== heat shock protein 70 (PBANKA_0711900) in Plasmodium berghei ==

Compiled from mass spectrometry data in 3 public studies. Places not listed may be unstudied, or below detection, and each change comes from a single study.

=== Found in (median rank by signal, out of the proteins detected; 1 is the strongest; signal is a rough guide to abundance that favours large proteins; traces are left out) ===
• zygotes: rank 2 of 1200 (1 study)
• schizonts: rank 6 of 1800 (1 study)
• salivary gland (Anopheles gambiae with Plasmodium berghei): rank 270 of 3000 (1 study)

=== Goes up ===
• salivary glands of adult female Anopheles gambiae mosquitoes; Plasmodium berghei infection vs uninfected: 83x (n=3)